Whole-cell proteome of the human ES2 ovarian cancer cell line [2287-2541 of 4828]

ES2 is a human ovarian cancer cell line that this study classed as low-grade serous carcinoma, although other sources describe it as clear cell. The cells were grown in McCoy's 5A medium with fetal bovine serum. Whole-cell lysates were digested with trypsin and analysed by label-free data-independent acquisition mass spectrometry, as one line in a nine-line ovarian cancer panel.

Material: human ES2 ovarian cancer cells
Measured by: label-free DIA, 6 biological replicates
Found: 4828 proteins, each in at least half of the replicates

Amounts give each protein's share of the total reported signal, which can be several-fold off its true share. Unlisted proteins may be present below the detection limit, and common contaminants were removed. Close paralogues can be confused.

2287. ABCF3, ATP-binding cassette sub-family F member 3 | 53 ppm
2288. TSFM, Elongation factor Ts, mitochondrial | 53 ppm
2289. Q6ZSR9, Uncharacterized protein FLJ45252 | 53 ppm
2290. BAG3, BAG family molecular chaperone regulator 3 | 53 ppm
2291. SNX9, Sorting nexin-9 | 53 ppm
2292. MEPCE, 7SK snRNA methylphosphate capping enzyme | 53 ppm
2293. SEC24D, Protein transport protein Sec24D | 53 ppm
2294. TMEM214, Transmembrane protein 214 | 53 ppm
2295. FTO, Alpha-ketoglutarate-dependent dioxygenase FTO | 53 ppm
2296. AQR, RNA helicase aquarius | 53 ppm
2297. GNPDA2, Glucosamine-6-phosphate deaminase 2 | 53 ppm
2298. GALK2, N-acetylgalactosamine kinase | 53 ppm
2299. TM9SF2, Transmembrane 9 superfamily member 2 | 53 ppm
2300. CLPB, Mitochondrial disaggregase | 53 ppm
2301. ATP6V1C1, V-type proton ATPase subunit C 1 | 53 ppm
2302. PDLIM7, PDZ and LIM domain protein 7 | 53 ppm
2303. ABRAXAS2, BRISC complex subunit Abraxas 2 | 53 ppm
2304. EMC4, ER membrane protein complex subunit 4 | 53 ppm
2305. YIPF3, Protein YIPF3 | 53 ppm
2306. SMYD5, Protein-lysine N-trimethyltransferase SMYD5 | 53 ppm
2307. ENOPH1, Enolase-phosphatase E1 | 53 ppm
2308. EFL1, Elongation factor-like GTPase 1 | 52 ppm
2309. MYO1E, Unconventional myosin-Ie | 52 ppm
2310. RPA3, Replication protein A 14 kDa subunit | 52 ppm
2311. TOE1, Target of EGR1 protein 1 | 52 ppm
2312. KNTC1, Kinetochore-associated protein 1 | 52 ppm
2313. GALK1, Galactokinase | 52 ppm
2314. MPG, DNA-3-methyladenine glycosylase | 52 ppm
2315. IPO8, Importin-8 | 52 ppm
2316. POLA1, DNA polymerase alpha catalytic subunit | 52 ppm
2317. CHLSN, Protein cholesin | 52 ppm
2318. WLS, Protein wntless homolog | 52 ppm
2319. SPOUT1, 28S rRNA (uridine-N(3))-methyltransferase | 52 ppm
2320. SERPINB8, Serpin B8 | 52 ppm
2321. CSNK1D, Casein kinase I isoform delta | 52 ppm
2322. PRPF38A, Pre-mRNA-splicing factor 38A | 52 ppm
2323. TNIK, TRAF2 and NCK-interacting protein kinase | 52 ppm
2324. TIMM44, Mitochondrial import inner membrane translocase subunit TIM44 | 52 ppm
2325. SEC62, Translocation protein SEC62 | 52 ppm
2326. ZNF598, E3 ubiquitin-protein ligase ZNF598 | 52 ppm
2327. SNAP29, Synaptosomal-associated protein 29 | 52 ppm
2328. PREPL, Prolyl endopeptidase-like | 52 ppm
2329. RHOG, Rho-related GTP-binding protein RhoG | 52 ppm
2330. PDZD11, PDZ domain-containing protein 11 | 52 ppm
2331. BIRC2, Baculoviral IAP repeat-containing protein 2 | 52 ppm
2332. GLYR1, Cytokine-like nuclear factor N-PAC | 52 ppm
2333. EIF1, Eukaryotic translation initiation factor 1 | 52 ppm
2334. RBM17, Splicing factor 45 | 52 ppm
2335. PALS2, Protein PALS2 | 51 ppm
2336. POLR3C, DNA-directed RNA polymerase III subunit RPC3 | 51 ppm
2337. UBXN6, UBX domain-containing protein 6 | 51 ppm
2338. CBFB, Core-binding factor subunit beta | 51 ppm
2339. HIKESHI, Protein Hikeshi | 51 ppm
2340. SPG21, Maspardin | 51 ppm
2341. RAD18, E3 ubiquitin-protein ligase RAD18 | 51 ppm
2342. DUSP12, Dual specificity protein phosphatase 12 | 51 ppm
2343. SMARCA4, SWI/SNF-related matrix-associated actin-dependent regulator of chromatin subfamily A member 4 | 51 ppm
2344. CD59, CD59 glycoprotein | 51 ppm
2345. NOL3, Nucleolar protein 3 | 51 ppm, seen in 3 of 6
2346. PAM16, Mitochondrial import inner membrane translocase subunit TIM16 | 51 ppm
2347. QTRT1, Queuine tRNA-ribosyltransferase catalytic subunit 1 | 51 ppm
2348. RXRB, Retinoic acid receptor RXR-beta | 51 ppm
2349. RABGGTA, Geranylgeranyl transferase type-2 subunit alpha | 51 ppm
2350. EIF4EBP1, Eukaryotic translation initiation factor 4E-binding protein 1 | 51 ppm
2351. PATJ, InaD-like protein | 51 ppm, seen in 4 of 6
2352. RASSF8, Ras association domain-containing protein 8 | 51 ppm
2353. SMARCA2/SMARCA4, SWI/SNF-related matrix-associated actin-dependent regulator of chromatin subfamily A member 2 | 51 ppm
2354. TEX10, Testis-expressed protein 10 | 51 ppm
2355. STAT3, Signal transducer and activator of transcription 3 | 51 ppm
2356. MTERF3, Transcription termination factor 3, mitochondrial | 51 ppm
2357. PDP1, [Pyruvate dehydrogenase [acetyl-transferring]]-phosphatase 1, mitochondrial | 51 ppm
2358. DCBLD2, Discoidin, CUB and LCCL domain-containing protein 2 | 51 ppm
2359. RAD21, Double-strand-break repair protein rad21 homolog | 51 ppm
2360. TFB1M, Dimethyladenosine transferase 1, mitochondrial | 51 ppm
2361. WDR11, WD repeat-containing protein 11 | 51 ppm
2362. COL26A1, Collagen alpha-1(XXVI) chain | 51 ppm
2363. HBS1L, HBS1-like protein | 51 ppm
2364. HDGFL2, Hepatoma-derived growth factor-related protein 2 | 51 ppm
2365. TJP1, Tight junction protein 1 | 51 ppm
2366. NACC1, Nucleus accumbens-associated protein 1 | 51 ppm
2367. SAAL1, Protein SAAL1 | 51 ppm
2368. ITGA5, Integrin alpha-5 | 51 ppm
2369. NT5DC1, 5'-nucleotidase domain-containing protein 1 | 51 ppm
2370. HSD17B12, Very-long-chain 3-oxoacyl-CoA reductase | 51 ppm
2371. MRPL44, Large ribosomal subunit protein mL44 | 51 ppm
2372. FAM98A, Protein FAM98A | 50 ppm
2373. PHC2, Polyhomeotic-like protein 2 | 50 ppm, seen in 5 of 6
2374. DMAC1, Distal membrane-arm assembly complex protein 1 | 50 ppm
2375. TXNRD2, Thioredoxin reductase 2, mitochondrial | 50 ppm
2376. SLC30A7, Zinc transporter 7 | 50 ppm
2377. RABEPK, Rab9 effector protein with kelch motifs | 50 ppm
2378. MPRIP, Myosin phosphatase Rho-interacting protein | 50 ppm
2379. OCIAD1, OCIA domain-containing protein 1 | 50 ppm
2380. CTSA, Lysosomal protective protein | 50 ppm
2381. DHX33, ATP-dependent RNA helicase DHX33 | 50 ppm
2382. NDUFA12, NADH dehydrogenase [ubiquinone] 1 alpha subcomplex subunit 12 | 50 ppm
2383. CTBP1, C-terminal-binding protein 1 | 50 ppm
2384. ADNP, Activity-dependent neuroprotector homeobox protein | 50 ppm
2385. EXOSC10, Exosome complex component 10 | 50 ppm
2386. UBQLN1, Ubiquilin-1 | 50 ppm
2387. UBE2G2, Ubiquitin-conjugating enzyme E2 G2 | 50 ppm
2388. ZNF706, Zinc finger protein 706 | 50 ppm
2389. RAI14, Ankycorbin | 50 ppm
2390. UBE4A, Ubiquitin conjugation factor E4 A | 50 ppm
2391. MARCKSL1, MARCKS-related protein | 50 ppm
2392. AP1M1, AP-1 complex subunit mu-1 | 50 ppm
2393. UQCC1, Ubiquinol-cytochrome c reductase complex assembly factor 1 | 50 ppm
2394. BICD2, Protein bicaudal D homolog 2 | 50 ppm
2395. PELO, Protein pelota homolog | 50 ppm
2396. RALA, Ras-related protein Ral-A | 50 ppm
2397. NHERF1, Na(+)/H(+) exchange regulatory cofactor NHE-RF1 | 50 ppm
2398. UBE2Q1, Ubiquitin-conjugating enzyme E2 Q1 | 50 ppm
2399. INF2, Inverted formin-2 | 50 ppm
2400. LXN, Latexin | 50 ppm
2401. PRKCI, Protein kinase C iota type | 50 ppm
2402. HSPBP1, Hsp70-binding protein 1 | 50 ppm
2403. RAB3GAP1, Rab3 GTPase-activating protein catalytic subunit | 50 ppm
2404. TPMT, Thiopurine S-methyltransferase | 50 ppm
2405. CLP1, Polyribonucleotide 5'-hydroxyl-kinase Clp1 | 50 ppm
2406. THG1L, Probable tRNA(His) guanylyltransferase | 50 ppm
2407. AP3S1, AP-3 complex subunit sigma-1 | 50 ppm
2408. INO80, Chromatin-remodeling ATPase INO80 | 50 ppm
2409. NDUFAF4, NADH dehydrogenase [ubiquinone] 1 alpha subcomplex assembly factor 4 | 50 ppm
2410. ERLIN1, Erlin-1 | 50 ppm
2411. ACTR1A, Alpha-centractin | 50 ppm
2412. LPCAT3, Lysophospholipid acyltransferase 5 | 49 ppm, seen in 5 of 6
2413. CDC40, Pre-mRNA-processing factor 17 | 49 ppm
2414. INTS9, Integrator complex subunit 9 | 49 ppm
2415. BAZ1A, Bromodomain adjacent to zinc finger domain protein 1A | 49 ppm
2416. IK, Protein Red | 49 ppm
2417. SERPINB1, Leukocyte elastase inhibitor | 49 ppm
2418. IFIT5, Interferon-induced protein with tetratricopeptide repeats 5 | 49 ppm
2419. HOOK3, Protein Hook homolog 3 | 49 ppm
2420. INPPL1, Phosphatidylinositol 3,4,5-trisphosphate 5-phosphatase 2 | 49 ppm
2421. NECAP1, Adaptin ear-binding coat-associated protein 1 | 49 ppm, seen in 4 of 6
2422. KTI12, Protein KTI12 homolog | 49 ppm
2423. WDR6, tRNA (34-2'-O)-methyltransferase regulator WDR6 | 49 ppm
2424. POLR1G, DNA-directed RNA polymerase I subunit RPA34 | 49 ppm
2425. SUGP2, SURP and G-patch domain-containing protein 2 | 49 ppm
2426. RMDN1, Regulator of microtubule dynamics protein 1 | 49 ppm
2427. SYNGR2, Synaptogyrin-2 | 49 ppm
2428. PLPP3, Phospholipid phosphatase 3 | 49 ppm
2429. CCNK, Cyclin-K | 49 ppm
2430. PRKAG1, 5'-AMP-activated protein kinase subunit gamma-1 | 49 ppm
2431. MCU, Calcium uniporter protein, mitochondrial | 49 ppm
2432. SLC25A12, Electrogenic aspartate/glutamate antiporter SLC25A12, mitochondrial | 49 ppm
2433. ATPAF1, ATP synthase mitochondrial F1 complex assembly factor 1 | 49 ppm
2434. UBFD1, Ubiquitin domain-containing protein UBFD1 | 49 ppm
2435. MRPS26, Small ribosomal subunit protein mS26 | 49 ppm
2436. DR1, Protein Dr1 | 49 ppm
2437. PHAX, Phosphorylated adapter RNA export protein | 49 ppm
2438. ELP1, Elongator complex protein 1 | 49 ppm
2439. SMPD4, Sphingomyelin phosphodiesterase 4 | 49 ppm
2440. ZW10, Centromere/kinetochore protein zw10 homolog | 49 ppm
2441. DYNLT1, Dynein light chain Tctex-type 1 | 49 ppm
2442. SPC25, Kinetochore protein Spc25 | 49 ppm
2443. PPME1, Protein phosphatase methylesterase 1 | 49 ppm
2444. CHMP1A, Charged multivesicular body protein 1a | 49 ppm
2445. ERCC6L, DNA excision repair protein ERCC-6-like | 48 ppm
2446. WDR5, WD repeat-containing protein 5 | 48 ppm
2447. MME, Neprilysin | 48 ppm
2448. MEMO1, Protein MEMO1 | 48 ppm
2449. NFKB2, Nuclear factor NF-kappa-B p100 subunit | 48 ppm
2450. MAP7D3, MAP7 domain-containing protein 3 | 48 ppm
2451. NQO1, NAD(P)H dehydrogenase [quinone] 1 | 48 ppm
2452. STT3B, Dolichyl-diphosphooligosaccharide--protein glycosyltransferase subunit STT3B | 48 ppm
2453. USP48, Ubiquitin carboxyl-terminal hydrolase 48 | 48 ppm
2454. RPAP3, RNA polymerase II-associated protein 3 | 48 ppm
2455. KRI1, Protein KRI1 homolog | 48 ppm
2456. CUL4B, Cullin-4B | 48 ppm
2457. PTPN2, Tyrosine-protein phosphatase non-receptor type 2 | 48 ppm, seen in 5 of 6
2458. FHOD1, FH1/FH2 domain-containing protein 1 | 48 ppm
2459. NDUFAF3, NADH dehydrogenase [ubiquinone] 1 alpha subcomplex assembly factor 3 | 48 ppm
2460. GET4, Golgi to ER traffic protein 4 homolog | 48 ppm
2461. MARCHF5, E3 ubiquitin-protein ligase MARCHF5 | 48 ppm
2462. SPTBN2, Spectrin beta chain, non-erythrocytic 2 | 48 ppm
2463. PREB, Guanine nucleotide-exchange factor SEC12 | 48 ppm
2464. GORASP2, Golgi reassembly-stacking protein 2 | 48 ppm
2465. UQCRQ, Cytochrome b-c1 complex subunit 8 | 48 ppm
2466. BCAS2, Pre-mRNA-splicing factor SPF27 | 48 ppm
2467. PTRHD1, Putative peptidyl-tRNA hydrolase PTRHD1 | 48 ppm
2468. PSPH, Phosphoserine phosphatase | 48 ppm
2469. MON2, Protein MON2 homolog | 48 ppm
2470. FRG1, Protein FRG1 | 48 ppm
2471. CIP2A, Protein CIP2A | 48 ppm
2472. NUDCD3, NudC domain-containing protein 3 | 48 ppm
2473. DSP, Desmoplakin | 48 ppm, seen in 3 of 6
2474. LRWD1, Leucine-rich repeat and WD repeat-containing protein 1 | 48 ppm
2475. ZNHIT2, Zinc finger HIT domain-containing protein 2 | 48 ppm
2476. LRRFIP1, Leucine-rich repeat flightless-interacting protein 1 | 48 ppm
2477. KDM1A, Lysine-specific histone demethylase 1A | 48 ppm
2478. STUB1, E3 ubiquitin-protein ligase CHIP | 48 ppm
2479. OXSR1, Serine/threonine-protein kinase OSR1 | 47 ppm
2480. HSDL2, Hydroxysteroid dehydrogenase-like protein 2 | 47 ppm
2481. EXOSC3, Exosome complex component RRP40 | 47 ppm
2482. STAM, Signal transducing adapter molecule 1 | 47 ppm
2483. CD2BP2, CD2 antigen cytoplasmic tail-binding protein 2 | 47 ppm
2484. MRPL16, Large ribosomal subunit protein uL16m | 47 ppm, seen in 5 of 6
2485. UTP6, U3 small nucleolar RNA-associated protein 6 homolog | 47 ppm
2486. U2AF1, Splicing factor U2AF 35 kDa subunit | 47 ppm
2487. PTDSS1, Phosphatidylserine synthase 1 | 47 ppm
2488. LPP, Lipoma-preferred partner | 47 ppm
2489. MRPS25, Small ribosomal subunit protein mS25 | 47 ppm
2490. AKAP9, A-kinase anchor protein 9 | 47 ppm, seen in 5 of 6
2491. PUM1, Pumilio homolog 1 | 47 ppm
2492. HARS2, Histidine--tRNA ligase, mitochondrial | 47 ppm
2493. GATAD2B, Transcriptional repressor p66-beta | 47 ppm
2494. MYH14, Myosin-14 | 47 ppm, seen in 4 of 6
2495. LLPH, Protein LLP homolog | 47 ppm
2496. AP2S1, AP-2 complex subunit sigma | 47 ppm
2497. NT5DC2, 5'-nucleotidase domain-containing protein 2 | 47 ppm
2498. ADPGK, ADP-dependent glucokinase | 47 ppm
2499. TOR1AIP2, Torsin-1A-interacting protein 2 | 47 ppm
2500. PITHD1, PITH domain-containing protein 1 | 47 ppm
2501. NUDT16L1, Tudor-interacting repair regulator protein | 47 ppm
2502. CNOT2, CCR4-NOT transcription complex subunit 2 | 47 ppm
2503. PIK3C3, Phosphatidylinositol 3-kinase catalytic subunit type 3 | 47 ppm
2504. GOLGA3, Golgin subfamily A member 3 | 47 ppm
2505. DCTPP1, dCTP pyrophosphatase 1 | 47 ppm
2506. ZC3H15, Zinc finger CCCH domain-containing protein 15 | 47 ppm
2507. CHAMP1, Chromosome alignment-maintaining phosphoprotein 1 | 47 ppm
2508. EIF4G3, Eukaryotic translation initiation factor 4 gamma 3 | 47 ppm
2509. NFIB, Nuclear factor 1 B-type | 47 ppm
2510. DPH5, Diphthine methyl ester synthase | 47 ppm
2511. COLGALT1, Procollagen galactosyltransferase 1 | 47 ppm
2512. WASHC2A, WASH complex subunit 2A | 47 ppm
2513. CRK, Adapter molecule crk | 47 ppm
2514. PTGES2, Prostaglandin E synthase 2 | 47 ppm
2515. ABT1, Activator of basal transcription 1 | 47 ppm
2516. ALDH3A2, Aldehyde dehydrogenase family 3 member A2 | 46 ppm
2517. THOC3, THO complex subunit 3 | 46 ppm
2518. ABCC1, Multidrug resistance-associated protein 1 | 46 ppm
2519. HEXIM1, Protein HEXIM1 | 46 ppm
2520. AKAP10, A-kinase anchor protein 10, mitochondrial | 46 ppm
2521. SIGMAR1, Sigma non-opioid intracellular receptor 1 | 46 ppm
2522. MBLAC2, Acyl-coenzyme A thioesterase MBLAC2 | 46 ppm
2523. CTNNA2/CTNNA1, Catenin alpha-2 | 46 ppm
2524. NDC1, Nucleoporin NDC1 | 46 ppm
2525. ASH2L, Set1/Ash2 histone methyltransferase complex subunit ASH2 | 46 ppm
2526. MLH1, DNA mismatch repair protein Mlh1 | 46 ppm
2527. NEK9, Serine/threonine-protein kinase Nek9 | 46 ppm
2528. VPS45, Vacuolar protein sorting-associated protein 45 | 46 ppm
2529. GPN1, GPN-loop GTPase 1 | 46 ppm
2530. FLAD1, FAD synthase | 46 ppm
2531. CBX8, Chromobox protein homolog 8 | 46 ppm
2532. PPP6R1, Serine/threonine-protein phosphatase 6 regulatory subunit 1 | 46 ppm
2533. ARFGAP1, ADP-ribosylation factor GTPase-activating protein 1 | 46 ppm
2534. GOSR1, Golgi SNAP receptor complex member 1 | 46 ppm
2535. WDR45, WD repeat domain phosphoinositide-interacting protein 4 | 46 ppm
2536. SAR1B, Small COPII coat GTPase SAR1B | 46 ppm
2537. SH3BP4, SH3 domain-binding protein 4 | 46 ppm
2538. MAP4K4, Mitogen-activated protein kinase kinase kinase kinase 4 | 46 ppm
2539. SPRYD4, SPRY domain-containing protein 4 | 46 ppm
2540. NT5C, 5'(3')-deoxyribonucleotidase, cytosolic type | 46 ppm
2541. SVIP, Small VCP/p97-interacting protein | 46 ppm